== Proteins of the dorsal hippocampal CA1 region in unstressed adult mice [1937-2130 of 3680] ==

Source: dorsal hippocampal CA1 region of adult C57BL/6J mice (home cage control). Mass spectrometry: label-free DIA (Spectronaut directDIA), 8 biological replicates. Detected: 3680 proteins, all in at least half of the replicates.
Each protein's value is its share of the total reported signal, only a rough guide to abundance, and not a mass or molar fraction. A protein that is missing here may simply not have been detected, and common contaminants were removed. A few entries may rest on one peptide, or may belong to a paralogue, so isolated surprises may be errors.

rank	symbol	description	amount (ppm)
1937	Srrm2	Serine/arginine repetitive matrix protein 2	47
1938	Prnp	Major prion protein	47
1939	Cpsf7	Cleavage and polyadenylation specificity factor subunit 7	47
1940	Pdk1	[Pyruvate dehydrogenase (acetyl-transferring)] kinase isozyme 1, mitochondrial	47
1941	Pfdn1	Prefoldin subunit 1	47
1942	Wdr54	WD repeat-containing protein 54	47
1943	Pgbd5	PiggyBac transposable element-derived protein 5	47
1944	Rab9a	Ras-related protein Rab-9A	47
1945	Hint3	Adenosine 5'-monophosphoramidase HINT3	47
1946	Pptc7	Protein phosphatase PTC7 homolog	47
1947	Ablim1	Actin-binding LIM protein 1	47
1948	Rpl37a	Large ribosomal subunit protein eL43	47
1949	Thnsl1	Threonine synthase-like 1	47
1950	Gstm7	Glutathione S-transferase Mu 7	46
1951	Rps24	Small ribosomal subunit protein eS24	46
1952	Elavl4	ELAV-like protein 4	46
1953	Exoc5	Exocyst complex component 5	46
1954	Clvs1	Clavesin-1	46
1955	C1qa	Complement C1q subcomponent subunit A	46
1956	Phpt1	14 kDa phosphohistidine phosphatase	46
1957	Cdh2	Cadherin-2	46
1958	Cnpy2	Protein canopy homolog 2	46
1959	Srpk2	SRSF protein kinase 2	46
1960	Agpat3	1-acyl-sn-glycerol-3-phosphate acyltransferase gamma	46
1961	Pdxdc1	Pyridoxal-dependent decarboxylase domain-containing protein 1	46
1962	Pmpca	Mitochondrial-processing peptidase subunit alpha	46
1963	Pitpnm2	Membrane-associated phosphatidylinositol transfer protein 2	46
1964	Faim2	Protein lifeguard 2	46
1965	Gmppa	Mannose-1-phosphate guanylyltransferase regulatory subunit alpha	46
1966	Prkacb	cAMP-dependent protein kinase catalytic subunit beta	46
1967	Trap1	Heat shock protein 75 kDa, mitochondrial	46
1968	Slc25a1	Tricarboxylate transport protein, mitochondrial	46
1969	Pfdn6	Prefoldin subunit 6	46
1970	Pithd1	PITH domain-containing protein 1	46
1971	Eri3	ERI1 exoribonuclease 3	46
1972	Armc8	Armadillo repeat-containing protein 8	46
1973	Capn5	Calpain-5	45
1974	Flna	Filamin-A	45
1975	Ptma	Prothymosin alpha	45
1976	Kcnip4	Kv channel-interacting protein 4	45
1977	Pycr2	Pyrroline-5-carboxylate reductase 2	45
1978	Arfgef1	Brefeldin A-inhibited guanine nucleotide-exchange protein 1	45
1979	Arfgef2	Brefeldin A-inhibited guanine nucleotide-exchange protein 2	45
1980	Sar1b	Small COPII coat GTPase SAR1B	45
1981	Apbb1	Amyloid beta precursor protein binding family B member 1	45
1982	Tpd52	Tumor protein D52	45
1983	Oga	Protein O-GlcNAcase	45
1984	Eif5	Eukaryotic translation initiation factor 5	45
1985	Bcas3	BCAS3 microtubule associated cell migration factor	45
1986	Dnaja4	DnaJ homolog subfamily A member 4	45
1987	Gmpr2	GMP reductase 2	45
1988	Hcfc1	Host cell factor 1	45
1989	Erc1	ELKS/Rab6-interacting/CAST family member 1	45
1990	Pmm1	Phosphomannomutase 1	45
1991	Itm2b	Integral membrane protein 2B	45
1992	Sar1a	Small COPII coat GTPase SAR1A	45
1993	Map2k2	Dual specificity mitogen-activated protein kinase kinase 2	45
1994	Gabbr1	Gamma-aminobutyric acid type B receptor subunit 1	45
1995	Alyref	THO complex subunit 4	45
1996	Pgm3	Phosphoacetylglucosamine mutase	44
1997	Cntfr	Ciliary neurotrophic factor receptor subunit alpha	44
1998	Slk	STE20-like serine/threonine-protein kinase	44
1999	Gamt	Guanidinoacetate N-methyltransferase	44
2000	Gfm1	Elongation factor G, mitochondrial	44
2001	Dync1i2	Cytoplasmic dynein 1 intermediate chain 2	44
2002	Glg1	Golgi apparatus protein 1	44
2003	Apeh	Acylamino-acid-releasing enzyme	44
2004	Ctnnd1	Catenin delta-1	44
2005	Cpne7	Copine-7	44
2006	Ube3a	Ubiquitin-protein ligase E3A	44
2007	Adprs	ADP-ribosylhydrolase ARH3	44
2008	Nat14	Probable N-acetyltransferase 14	44
2009	Eif2s3x	Eukaryotic translation initiation factor 2 subunit 3, X-linked	44
2010	Lrrc4b	Leucine-rich repeat-containing protein 4B	44
2011	Cul2	Cullin-2	43
2012	Yjefn3	YjeF N-terminal domain-containing protein 3	43
2013	Arhgef10	Rho guanine nucleotide exchange factor 10	43
2014	Jpt1	Jupiter microtubule associated homolog 1	43
2015	Gripap1	GRIP1-associated protein 1	43
2016	Pef1	Peflin	43
2017	Fam136a	Protein FAM136A	43
2018	Nsmf	NMDA receptor synaptonuclear signaling and neuronal migration factor	43
2019	Vwa8	von Willebrand factor A domain-containing protein 8	43
2020	Acss2	Acetyl-coenzyme A synthetase, cytoplasmic	43
2021	Kyat3	Kynurenine--oxoglutarate transaminase 3	43
2022	Fibcd1	Fibrinogen C domain-containing protein 1	43
2023	Rtn4ip1	NAD(P)H oxidoreductase RTN4IP1, mitochondrial	43
2024	Epg5	Ectopic P granules protein 5 homolog	43
2025	Chmp5	Charged multivesicular body protein 5	43
2026	Dmac2l	ATP synthase subunit s, mitochondrial	43
2027	Strip1	Striatin-interacting protein 1	43
2028	Cep170b	Centrosomal protein of 170 kDa protein B	43
2029	Clns1a	Methylosome subunit pICln	43
2030	Txndc5	Thioredoxin domain-containing protein 5	43
2031	Rbbp9	Serine hydrolase RBBP9	42
2032	Hnrnpll	Heterogeneous nuclear ribonucleoprotein L-like	42
2033	Atp6v1g2	V-type proton ATPase subunit G 2	42
2034	Cyld	Ubiquitin carboxyl-terminal hydrolase CYLD	42
2035	Efnb3	Ephrin-B3	42
2036	Sema7a	Semaphorin-7A	42
2037	Sf3a3	Splicing factor 3A subunit 3	42
2038	Man2c1	Alpha-mannosidase 2C1	42
2039	Sec13	Protein SEC13 homolog	42
2040	Eif3d	Eukaryotic translation initiation factor 3 subunit D	42
2041	Ermn	Ermin	42
2042	Nme3	Nucleoside diphosphate kinase 3	42
2043	Pabpn1	Polyadenylate-binding protein 2	42
2044	Tra2a	Transformer-2 protein homolog alpha	42
2045	Slc30a1	Proton-coupled zinc antiporter SLC30A1	42
2046	Snx5	Sorting nexin-5	42
2047	Ncs1	Neuronal calcium sensor 1	41
2048	Cmbl	Carboxymethylenebutenolidase homolog	41
2049	Csnk1d	Casein kinase I isoform delta	41
2050	Synj2bp	Synaptojanin-2-binding protein	41
2051	Larp1	La-related protein 1	41
2052	Hook3	Protein Hook homolog 3	41
2053	Ocrl	Inositol polyphosphate 5-phosphatase OCRL	41
2054	Htra1	Serine protease HTRA1	41
2055	Itsn1	Intersectin-1	41
2056	Atg7	Ubiquitin-like modifier-activating enzyme ATG7	41
2057	Naa15	N-alpha-acetyltransferase 15, NatA auxiliary subunit	41
2058	Asap1	Arf-GAP with SH3 domain, ANK repeat and PH domain-containing protein 1	41
2059	Dhrs4	Dehydrogenase/reductase SDR family member 4	41
2060	Dgke	Diacylglycerol kinase epsilon	41
2061	Tcea1	Transcription elongation factor A protein 1	41
2062	Snap29	Synaptosomal-associated protein 29	41
2063	Mblac2	Acyl-coenzyme A thioesterase MBLAC2	41
2064	Pik3r4	Phosphoinositide 3-kinase regulatory subunit 4	41
2065	Eif6	Eukaryotic translation initiation factor 6	41
2066	Eftud2	116 kDa U5 small nuclear ribonucleoprotein component	41
2067	Dnajb1	DnaJ homolog subfamily B member 1	41
2068	Pak3	Serine/threonine-protein kinase PAK 3	41
2069	Begain	Brain-enriched guanylate kinase-associated protein	41
2070	Gstz1	Maleylacetoacetate isomerase	40
2071	Ndufab1	Acyl carrier protein, mitochondrial	40
2072	Ppp1r1b	Protein phosphatase 1 regulatory subunit 1B	40
2073	Dock4	Dedicator of cytokinesis protein 4	40
2074	Bzw1	eIF5-mimic protein 2	40
2075	Fam120c	Constitutive coactivator of PPAR-gamma-like protein 2	40
2076	Skt	Sickle tail protein	40
2077	Thbs4	Thrombospondin-4	40
2078	Cadps2	Calcium-dependent secretion activator 2	40
2079	Rnps1	RNA-binding protein with serine-rich domain 1	40
2080	Abhd14b	Putative protein-lysine deacylase ABHD14B	40
2081	Kcnab1	Voltage-gated potassium channel subunit beta-1	40
2082	Vamp7	Vesicle-associated membrane protein 7	40
2083	Nipsnap3b	Protein NipSnap homolog 3B	40
2084	Tceal5	Transcription elongation factor A protein-like 5	40
2085	Armc10	Armadillo repeat-containing protein 10	40
2086	Psme1	Proteasome activator complex subunit 1	40
2087	Rbm39	RNA-binding protein 39	40
2088	Adcy1	Adenylate cyclase type 1	40
2089	Myh14	Myosin-14	40
2090	Cpm	Carboxypeptidase M	40
2091	Srgap2	SLIT-ROBO Rho GTPase-activating protein 2	40
2092	Eif4g3	Eukaryotic translation initiation factor 4 gamma 3	39
2093	Tfrc	Transferrin receptor protein 1	39
2094	Sarnp	SAP domain-containing ribonucleoprotein	39
2095	Endog	Endonuclease G, mitochondrial	39
2096	Npc2	NPC intracellular cholesterol transporter 2	39
2097	Tmpo	Lamina-associated polypeptide 2, isoforms beta/delta/epsilon/gamma	39
2098	Ubr4	E3 ubiquitin-protein ligase UBR4	39
2099	Ttll12	Tubulin--tyrosine ligase-like protein 12	39
2100	Mgst3	Glutathione S-transferase 3, mitochondrial	39
2101	Bax	Apoptosis regulator BAX	39
2102	Shisa6	Protein shisa-6	39
2103	Bag5	BAG family molecular chaperone regulator 5	39
2104	Them6	Protein THEM6	39
2105	Pick1	PRKCA-binding protein	39
2106	Dnajc16	DnaJ homolog subfamily C member 16	39
2107	Pcyox1l	Prenylcysteine oxidase 1-like	39
2108	Exoc3	Exocyst complex component 3	39
2109	Uggt1	UDP-glucose:glycoprotein glucosyltransferase 1	39
2110	Ndufs6	NADH dehydrogenase [ubiquinone] iron-sulfur protein 6, mitochondrial	39
2111	Eea1	Early endosome antigen 1	39
2112	Abce1	ATP-binding cassette sub-family E member 1	39
2113	Clptm1	Putative lipid scramblase CLPTM1	39
2114	Creld1	Protein disulfide isomerase Creld1	39
2115	Tbc1d8b	TBC1 domain family member 8B	39
2116	Slc25a51	Mitochondrial nicotinamide adenine dinucleotide transporter SLC25A51	38
2117	Tsg101	Tumor susceptibility gene 101 protein	38
2118	Fbl	rRNA 2'-O-methyltransferase fibrillarin	38
2119	Reep1	Receptor expression-enhancing protein 1	38
2120	Cstf3	Cleavage stimulation factor subunit 3	38
2121	Dhodh	Dihydroorotate dehydrogenase (quinone), mitochondrial	38
2122	Acbd6	Acyl-CoA-binding domain-containing protein 6	38
2123	Gga3	ADP-ribosylation factor-binding protein GGA3	38
2124	Mrps34	Small ribosomal subunit protein mS34	38
2125	Fuom	Fucose mutarotase	38
2126	Fkbp1b	Peptidyl-prolyl cis-trans isomerase FKBP1B	38
2127	Kcna2	Potassium voltage-gated channel subfamily A member 2	38
2128	Dnm2	Dynamin-2	38
2129	Rabggtb	Geranylgeranyl transferase type-2 subunit beta	38
2130	Anxa2	Annexin A2	38